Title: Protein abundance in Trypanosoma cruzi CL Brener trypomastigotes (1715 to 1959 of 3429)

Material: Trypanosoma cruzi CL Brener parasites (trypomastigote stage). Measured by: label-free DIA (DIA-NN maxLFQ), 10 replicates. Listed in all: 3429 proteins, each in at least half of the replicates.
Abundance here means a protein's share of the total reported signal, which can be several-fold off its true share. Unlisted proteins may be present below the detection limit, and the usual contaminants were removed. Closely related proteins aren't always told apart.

  Tc00.1047053511755.119, NAA35-like TPR repeats domain-containing protein  68 ppm, seen in 9 of 10
  Tc00.1047053511127.100, Vacuolar transporter chaperone complex subunit 4  68 ppm
  Tc00.1047053506957.70, Uncharacterized protein  68 ppm, seen in 9 of 10
  Tc00.1047053509857.60, Uncharacterized protein  68 ppm
  Tc00.1047053509379.10, Dihydrolipoamide dehydrogenase, putative  67 ppm
  Tc00.1047053507615.100, Uncharacterized protein  67 ppm
  Tc00.1047053504153.100, C-CAP/cofactor C-like domain-containing protein  67 ppm, seen in 7 of 10
  Tc00.1047053509007.10, Uncharacterized protein  67 ppm, seen in 9 of 10
  Tc00.1047053504203.4, Uncharacterized protein  67 ppm
  Tc00.1047053509105.130, ATP-binding cassette protein, putative  67 ppm
  Tc00.1047053506247.40, Ribosomal protein L1p/L10e family  67 ppm, seen in 9 of 10
  Tc00.1047053508169.60, Dolichol-phosphate mannosyltransferase subunit 1  67 ppm
  Tc00.1047053508723.70, Cilia- and flagella-associated protein 206  67 ppm
  Tc00.1047053506795.90, CSD domain-containing protein  67 ppm
  Tc00.1047053504243.40, Ubiquitin-like domain-containing protein  67 ppm, seen in 9 of 10
  Tc00.1047053508277.220, PH domain-containing protein  67 ppm, seen in 6 of 10
  Tc00.1047053506583.50, Uncharacterized protein  67 ppm
  Tc00.1047053506883.69, c-Myc-binding protein  67 ppm
  Tc00.1047053506287.140, Prefoldin subunit 3  67 ppm, seen in 9 of 10
  Tc00.1047053510295.50, Mitogen-activated protein kinase  67 ppm
  Tc00.1047053511717.90, mannose-6-phosphate isomerase  67 ppm
  Tc00.1047053503999.10, Squalene monooxygenase  67 ppm, seen in 6 of 10
  Tc00.1047053508153.330, Katanin-like protein, putative  67 ppm
  Tc00.1047053509011.50, TerD domain-containing protein  67 ppm
  Tc00.1047053508409.30, Plastid-encoded RNA polymerase subunit alpha  67 ppm
  Tc00.1047053506821.100, Mitochondrial RNA binding complex 1 subunit  67 ppm
  Tc00.1047053508299.30, Uncharacterized protein  66 ppm, seen in 9 of 10
  Tc00.1047053506999.50, Methyltransferase type 11 domain-containing protein  66 ppm, seen in 8 of 10
  Tc00.1047053503975.40, Present in the outer mitochondrial membrane proteome 22  66 ppm, seen in 6 of 10
  Tc00.1047053510099.20, Uncharacterized protein  66 ppm, seen in 8 of 10
  Tc00.1047053508625.150, L-ribulokinase, putative  66 ppm, seen in 7 of 10
  Tc00.1047053508815.160, ER lumen protein-retaining receptor  66 ppm
  Tc00.1047053509437.40, Heat shock protein DnaJ, putative  66 ppm
  Tc00.1047053503463.10, Protein kinase C substrate protein, heavy chain, putative  66 ppm, seen in 8 of 10
  Tc00.1047053506865.30, Uncharacterized protein  66 ppm, seen in 7 of 10
  Tc00.1047053511277.200, RNA-binding protein, putative  66 ppm, seen in 6 of 10
  Tc00.1047053506585.70, NADPH--hemoprotein reductase  66 ppm
  Tc00.1047053508373.29, Orotidine 5'-phosphate decarboxylase  66 ppm
  Tc00.1047053506405.120, H(+)-transporting two-sector ATPase  66 ppm
  Tc00.1047053509453.70, Protein transport protein Sec24C, putative  66 ppm
  Tc00.1047053508231.180, Rib72 protein-like protein  66 ppm
  Tc00.1047053506355.140, Sucrase/ferredoxin-like family protein  66 ppm, seen in 7 of 10
  Tc00.1047053506629.220, Isobutyryl-CoA dehydrogenase, mitochondrial  66 ppm, seen in 7 of 10
  Tc00.1047053511827.30, Uncharacterized protein  66 ppm, seen in 7 of 10
  Tc00.1047053504175.20, Vta1/callose synthase N-terminal domain-containing protein  66 ppm, seen in 9 of 10
  Tc00.1047053510879.190, EF-hand domain-containing protein  66 ppm
  Tc00.1047053507907.50, Kinesin  66 ppm
  Tc00.1047053509179.150, ubiquitinyl hydrolase 1  66 ppm
  Tc00.1047053506437.30, Amastin, putative  66 ppm, seen in 6 of 10
  Tc00.1047053508387.160, Phosphatidylinositol 4-phosphate 5-kinase  66 ppm
  Tc00.1047053511909.50, Thioredoxin-like fold domain-containing protein  66 ppm, seen in 6 of 10
  Tc00.1047053504703.20, Uncharacterized protein  66 ppm
  Tc00.1047053506317.10, ODAD1 central coiled coil region domain-containing protein  66 ppm
  Tc00.1047053511181.20, Thioredoxin domain-containing protein  66 ppm
  Tc00.1047053508323.20, Intraflagellar transport protein-like protein  65 ppm
  Tc00.1047053504137.70, Ubiquitin-like domain-containing protein  65 ppm
  Tc00.1047053511809.60, Nucleoporin  65 ppm, seen in 9 of 10
  Tc00.1047053504047.50, Uncharacterized protein  65 ppm
  Tc00.1047053504867.90, Glycerol-3-phosphate acyltransferase, putative  65 ppm, seen in 8 of 10
  Tc00.1047053509607.10, Ubiquitin-conjugating enzyme E2, putative  65 ppm, seen in 7 of 10
  Tc00.1047053508463.20, Pentacotripeptide-repeat region of PRORP domain-containing protein  65 ppm
  Tc00.1047053507765.70, 40S ribosomal protein S21, putative  65 ppm
  Tc00.1047053506407.70, Uncharacterized protein  65 ppm, seen in 7 of 10
  Tc00.1047053506503.110, Plastid-encoded RNA polymerase subunit alpha  65 ppm
  Tc00.1047053508625.60, PUB domain-containing protein  65 ppm
  Tc00.1047053509013.19, Calpain-like cysteine peptidase, putative  65 ppm, seen in 8 of 10
  Tc00.1047053503593.20, Uncharacterized protein  65 ppm
  Tc00.1047053507603.230, Hydroxyacylglutathione hydrolase, putative  65 ppm
  Tc00.1047053503757.30, Uncharacterized protein  65 ppm
  Tc00.1047053510355.200, Transmembrane protein  65 ppm, seen in 9 of 10
  Tc00.1047053506517.149, ACB domain-containing protein  65 ppm
  Tc00.1047053503981.40, DnaJ chaperone protein, putative  65 ppm, seen in 8 of 10
  Tc00.1047053506337.70, oxoglutarate dehydrogenase (succinyl-transferring)  64 ppm
  Tc00.1047053508445.10, Rab11B GTPase, putative  64 ppm
  Tc00.1047053511827.100, Cysteine peptidase C (CPC), putative  64 ppm, seen in 6 of 10
  Tc00.1047053511067.14, BolA-like protein  64 ppm, seen in 9 of 10
  Tc00.1047053507963.44, DUF6787 domain-containing protein  64 ppm, seen in 8 of 10
  Tc00.1047053508153.1100, MP99, putative  64 ppm, seen in 9 of 10
  Tc00.1047053511311.70, Non-specific serine/threonine protein kinase  64 ppm, seen in 5 of 10
  Tc00.1047053511237.100, Ribosome production factor 2 homolog  64 ppm, seen in 7 of 10
  Tc00.1047053507003.60, ATP-dependent RNA helicase  64 ppm
  Tc00.1047053510611.79, DUF4139 domain-containing protein  64 ppm, seen in 6 of 10
  Tc00.1047053504057.150, Right handed beta helix domain-containing protein  64 ppm, seen in 9 of 10
  Tc00.1047053503757.40, Casein kinase II subunit beta  64 ppm
  Tc00.1047053508205.39, Dynein light chain  64 ppm, seen in 7 of 10
  Tc00.1047053506833.30, Serine/threonine protein phosphatase, putative  64 ppm
  Tc00.1047053504147.330, Nucleoporin  64 ppm
  Tc00.1047053503689.30, Flagellar protofilament ribbon protein, putative  64 ppm
  Tc00.1047053511725.190, Vacuolar protein sorting-associated protein 29  64 ppm, seen in 9 of 10
  Tc00.1047053511865.80, Uncharacterized protein  63 ppm
  Tc00.1047053508837.170, Uncharacterized protein  63 ppm
  Tc00.1047053504099.10, Retrotransposon hot spot (RHS) protein, putative  63 ppm, seen in 6 of 10
  Tc00.1047053506625.110, DNA topoisomerase type IB small subunit, putative  63 ppm, seen in 9 of 10
  Tc00.1047053506605.40, VWFA domain-containing protein  63 ppm, seen in 9 of 10
  Tc00.1047053506221.70, Uncharacterized protein  63 ppm, seen in 8 of 10
  Tc00.1047053510187.140, Uncharacterized protein  63 ppm
  Tc00.1047053511293.50, Kinesin, putative  63 ppm
  Tc00.1047053507081.110, Aminopeptidase P1, putative  63 ppm, seen in 7 of 10
  Tc00.1047053506999.140, Uncharacterized protein  63 ppm, seen in 8 of 10
  Tc00.1047053508325.160, Retrotransposon hot spot (RHS) protein, putative  63 ppm, seen in 6 of 10
  Tc00.1047053416041.14, Trans-sialidase, putative  63 ppm, seen in 5 of 10
  Tc00.1047053511727.120, ethanolamine-phosphate cytidylyltransferase  63 ppm
  Tc00.1047053506489.20, Monoglyceride lipase, putative  63 ppm, seen in 7 of 10
  Tc00.1047053508479.360, KIF-binding protein  63 ppm, seen in 8 of 10
  Tc00.1047053508879.30, Dynein heavy chain, putative  62 ppm
  Tc00.1047053509617.60, Thioredoxin, putative  62 ppm, seen in 8 of 10
  Tc00.1047053510421.140, STim1  62 ppm, seen in 6 of 10
  Tc00.1047053508543.40, Uncharacterized protein  62 ppm, seen in 8 of 10
  Tc00.1047053511727.100, Protein phosphatase methylesterase 1  62 ppm
  Tc00.1047053503893.30, Uncharacterized protein  62 ppm
  Tc00.1047053506479.20, Hikeshi-like C-terminal domain-containing protein  62 ppm
  Tc00.1047053509561.20, Flagellum-adhesion glycoprotein, putative  62 ppm
  Tc00.1047053510949.20, Thioredoxin, putative  62 ppm
  Tc00.1047053511585.20, RNA-editing ligase 1, mitochondrial  62 ppm, seen in 8 of 10
  Tc00.1047053507485.130, Amastin, putative  62 ppm, seen in 7 of 10
  Tc00.1047053511393.79/Tc00.1047053505071.119, Anamorsin homolog 1  62 ppm
  Tc00.1047053506855.160, Uncharacterized protein  62 ppm
  Tc00.1047053503595.10, Uncharacterized protein  62 ppm
  Tc00.1047053508837.189, Endoplasmic reticulum oxidoreductin, putative  62 ppm
  Tc00.1047053510257.30, Ribulose-phosphate 3-epimerase  62 ppm
  Tc00.1047053511577.140, Uncharacterized protein  62 ppm
  Tc00.1047053511321.10, FG-GAP repeat protein, putative  62 ppm, seen in 8 of 10
  Tc00.1047053508153.120, Ubiquitin carboxyl-terminal hydrolase  62 ppm
  Tc00.1047053508543.90, Calcium-transporting ATPase  61 ppm, seen in 8 of 10
  Tc00.1047053511821.30, Mu-adaptin 1, putative  61 ppm
  Tc00.1047053506831.50, Uncharacterized protein  61 ppm, seen in 9 of 10
  Tc00.1047053508479.230, RING-type E3 ubiquitin transferase (cysteine targeting)  61 ppm, seen in 7 of 10
  Tc00.1047053503999.20, Kinesin-like protein  61 ppm
  Tc00.1047053509563.50, Uncharacterized protein  61 ppm, seen in 9 of 10
  Tc00.1047053506355.150, Uncharacterized protein  61 ppm, seen in 9 of 10
  Tc00.1047053506825.190, Uncharacterized protein  61 ppm
  Tc00.1047053506341.20, Uncharacterized protein  61 ppm
  Tc00.1047053507883.100, Malate dehydrogenase  61 ppm
  Tc00.1047053506355.160, RanBD1 domain-containing protein  61 ppm
  Tc00.1047053507771.40, Phosphoglycerate mutase, putative  61 ppm
  Tc00.1047053510257.10, PDZ domain-containing protein  61 ppm
  Tc00.1047053506203.70, RNA helicase  61 ppm, seen in 5 of 10
  Tc00.1047053503897.70, Uncharacterized protein  61 ppm
  Tc00.1047053504213.40, Uncharacterized protein  61 ppm
  Tc00.1047053507897.4, 3'(2'),5'-bisphosphate nucleotidase  61 ppm
  Tc00.1047053507949.4, Cytidine triphosphate synthase, putative  61 ppm, seen in 9 of 10
  Tc00.1047053510087.90, Uncharacterized protein  61 ppm
  Tc00.1047053505807.260, Uncharacterized protein  61 ppm, seen in 9 of 10
  Tc00.1047053509741.40, Longin domain-containing protein  61 ppm
  Tc00.1047053510039.40, Nitrilase, putative  60 ppm
  Tc00.1047053503571.19, FLA1-binding protein  60 ppm
  Tc00.1047053506465.14, Uncharacterized protein  60 ppm, seen in 6 of 10
  Tc00.1047053509875.170, Protein-serine/threonine kinase  60 ppm, seen in 8 of 10
  Tc00.1047053508141.40, ATP-dependent RNA helicase, putative  60 ppm
  Tc00.1047053510303.220, Uncharacterized protein  60 ppm
  Tc00.1047053510303.190, Cell cycle associated protein MOB1, putative  60 ppm
  Tc00.1047053506491.20, Myosin heavy chain, putative  60 ppm, seen in 7 of 10
  Tc00.1047053507929.10, Kinesin, putative  60 ppm
  Tc00.1047053503959.60, START domain-containing protein  60 ppm
  Tc00.1047053506241.200, U3 small nucleolar RNA-associated protein 6 N-terminal domain-containing protein  60 ppm, seen in 7 of 10
  Tc00.1047053503999.40, Centromere protein J C-terminal domain-containing protein  59 ppm
  Tc00.1047053506777.20, PUA domain-containing protein  59 ppm, seen in 6 of 10
  Tc00.1047053506925.20, Uncharacterized protein  59 ppm
  Tc00.1047053511277.350, Tubulin-specific chaperone, putative  59 ppm
  Tc00.1047053503865.50, Ankyrin, putative  59 ppm
  Tc00.1047053509691.10, Post-transcriptional regulator MKT1 C-terminal domain-containing protein  59 ppm
  Tc00.1047053510737.100, Peroxin 19  59 ppm
  Tc00.1047053506195.160, DUF1935 domain-containing protein  59 ppm, seen in 8 of 10
  Tc00.1047053506247.30, RNA editing complex protein MP63, putative  59 ppm
  Tc00.1047053509965.180, RNA-binding protein, putative  59 ppm, seen in 9 of 10
  Tc00.1047053506825.70, Threonine dehydratase-like, putative  59 ppm, seen in 7 of 10
  Tc00.1047053511869.9, Dynein heavy chain, putative  59 ppm
  Tc00.1047053510877.120, NADPH-dependent FMN/FAD containing oxidoreductase, putative  59 ppm, seen in 6 of 10
  Tc00.1047053506871.140, Cleavage and polyadenylation specificity factor, putative  59 ppm, seen in 9 of 10
  Tc00.1047053508707.170, ODAD1 central coiled coil region domain-containing protein  59 ppm
  Tc00.1047053508815.179, Dynein heavy chain, putative  59 ppm, seen in 9 of 10
  Tc00.1047053507513.100, Uncharacterized protein  59 ppm, seen in 8 of 10
  Tc00.1047053506303.80, R27-2 protein  59 ppm, seen in 6 of 10
  Tc00.1047053510761.60, non-specific serine/threonine protein kinase  59 ppm
  Tc00.1047053507541.20, Uncharacterized protein  59 ppm
  Tc00.1047053504149.124, Uncharacterized protein  59 ppm
  Tc00.1047053509047.60, LRRK2 ARM repeat domain-containing protein  59 ppm, seen in 8 of 10
  Tc00.1047053506725.20, Uncharacterized protein  59 ppm, seen in 5 of 10
  Tc00.1047053508549.20, Glycosomal membrane protein  58 ppm, seen in 6 of 10
  Tc00.1047053506183.70, Beta galactofuranosyl glycosyltransferase, putative  58 ppm, seen in 9 of 10
  Tc00.1047053509601.120, GAF domain-containing protein  58 ppm, seen in 9 of 10
  Tc00.1047053507159.30, Uncharacterized protein  58 ppm
  Tc00.1047053507257.150, Fungal lipase-like domain-containing protein  58 ppm, seen in 7 of 10
  Tc00.1047053508879.80, RRM domain-containing protein  58 ppm
  Tc00.1047053511649.70, Structural maintenance of chromosomes protein  58 ppm, seen in 9 of 10
  Tc00.1047053504215.20, Glycosyltransferase, putative  58 ppm
  Tc00.1047053510265.40, RRM domain-containing protein  58 ppm
  Tc00.1047053507047.120, Inositol-1-monophosphatase  58 ppm
  Tc00.1047053509937.20, Multifunctional fusion protein  57 ppm, seen in 6 of 10
  Tc00.1047053511301.120, AAA+ ATPase domain-containing protein  57 ppm
  Tc00.1047053503593.10, Eukaryotic translation initiation factor eIF-4E, putative  57 ppm
  Tc00.1047053511773.110, Retrotransposon hot spot (RHS) protein, putative  57 ppm, seen in 9 of 10
  Tc00.1047053511727.30, Calpain-like cysteine peptidase, putative  57 ppm, seen in 9 of 10
  Tc00.1047053508153.300, Uncharacterized protein  57 ppm, seen in 7 of 10
  Tc00.1047053509509.50, Uncharacterized protein  57 ppm, seen in 9 of 10
  Tc00.1047053508647.180, GOLD domain-containing protein  57 ppm, seen in 6 of 10
  Tc00.1047053507867.100, Mid2 domain-containing protein  57 ppm, seen in 6 of 10
  Tc00.1047053510593.30, Uncharacterized protein  57 ppm, seen in 7 of 10
  Tc00.1047053511807.270, Mitochondrial carrier protein  57 ppm, seen in 5 of 10
  Tc00.1047053509179.100, FAD-binding PCMH-type domain-containing protein  57 ppm, seen in 6 of 10
  Tc00.1047053506605.170, Nucleoside hydrolase, putative  57 ppm
  Tc00.1047053504071.100, N-acetyltransferase B complex (NatB) non catalytic subunit  57 ppm
  Tc00.1047053506999.20, Nuclear pore complex protein  57 ppm
  Tc00.1047053511023.10, glutamate-5-semialdehyde dehydrogenase  57 ppm
  Tc00.1047053508045.100, Primase C-terminal 2 domain-containing protein  57 ppm, seen in 6 of 10
  Tc00.1047053509109.130, Protein tyrosine phosphatase PRL-1  57 ppm, seen in 8 of 10
  Tc00.1047053509693.40, DUF4833 domain-containing protein  57 ppm
  Tc00.1047053507715.40, GTP-binding elongation factor Tu family, putative  57 ppm, seen in 9 of 10
  Tc00.1047053506479.39, Serine/threonine protein phosphatase 2A regulatory subunit, putative  57 ppm
  Tc00.1047053508461.19, FYVE-type domain-containing protein  57 ppm, seen in 9 of 10
  Tc00.1047053508461.120, Non-canonical E2 ubiquitin-conjugating enzyme C-terminal domain-containing protein  56 ppm
  Tc00.1047053506155.60, Aldehyde dehydrogenase, putative  56 ppm
  Tc00.1047053510057.30, Uncharacterized protein  56 ppm, seen in 8 of 10
  Tc00.1047053506733.70, Glycosyl transferase-like protein, putative  56 ppm
  Tc00.1047053509965.40, Ubiquitin hydrolase, putative  56 ppm
  Tc00.1047053504423.40, Mitotubule-associated protein Gb4, putative  56 ppm
  Tc00.1047053511439.80, Symplekin C-terminal domain-containing protein  56 ppm
  Tc00.1047053507019.80, PDZ domain-containing protein  56 ppm
  Tc00.1047053506211.220, Protein kinase, putative  56 ppm
  Tc00.1047053507079.30, Multidrug resistance protein E, putative  56 ppm, seen in 6 of 10
  Tc00.1047053508533.10, DUF7623 domain-containing protein  56 ppm, seen in 6 of 10
  Tc00.1047053508257.220, Expression site-associated gene (ESAG-like) protein, putative  56 ppm, seen in 8 of 10
  Tc00.1047053506327.30, SCD domain-containing protein  56 ppm
  Tc00.1047053508827.30, Eukaryotic translation initiation factor, putative  55 ppm
  Tc00.1047053510173.40, RNA-editing substrate-binding complex 6 protein domain-containing protein  55 ppm
  Tc00.1047053504109.80, WD repeat-containing protein 19  55 ppm
  Tc00.1047053507055.20, B30.2/SPRY domain-containing protein  55 ppm
  Tc00.1047053506201.50, Transcription factor Pcc1  55 ppm, seen in 7 of 10
  Tc00.1047053506753.170, Ubiquinone biosynthesis protein COQ4 homolog 2, mitochondrial  55 ppm, seen in 7 of 10
  Tc00.1047053506629.100, Uncharacterized protein  55 ppm, seen in 9 of 10
  Tc00.1047053504147.240, C2 domain-containing protein  55 ppm
  Tc00.1047053504079.10, Branchpoint-bridging protein  55 ppm, seen in 7 of 10
  Tc00.1047053503493.10, UTP-monosaccharide-1-phosphate uridylyltransferase  55 ppm, seen in 9 of 10
  Tc00.1047053509747.40, Macro domain-containing protein  55 ppm
  Tc00.1047053507517.50, Uncharacterized protein  55 ppm, seen in 9 of 10
  Tc00.1047053507793.10, Non-canonical E2 ubiquitin-conjugating enzyme C-terminal domain-containing protein  55 ppm, seen in 9 of 10
  Tc00.1047053407477.50, Cytochrome c oxidase VIII (COX VIII), putative  55 ppm, seen in 9 of 10
  Tc00.1047053503781.90, Universal minicircle sequence binding protein (UMSBP), putative  55 ppm, seen in 6 of 10
  Tc00.1047053504129.40, Protein phosphatase  55 ppm, seen in 6 of 10
  Tc00.1047053509233.210, Uncharacterized protein  55 ppm, seen in 5 of 10
  Tc00.1047053506679.220, DDT domain-containing protein  54 ppm, seen in 7 of 10
  Tc00.1047053510743.100, Chaperone DnaJ protein, putative  54 ppm
  Tc00.1047053510131.30, Uncharacterized protein  54 ppm, seen in 9 of 10
  Tc00.1047053507657.10, Glutamamyl carboxypeptidase, putative  54 ppm, seen in 6 of 10
  Tc00.1047053506229.30, Uncharacterized protein  54 ppm, seen in 8 of 10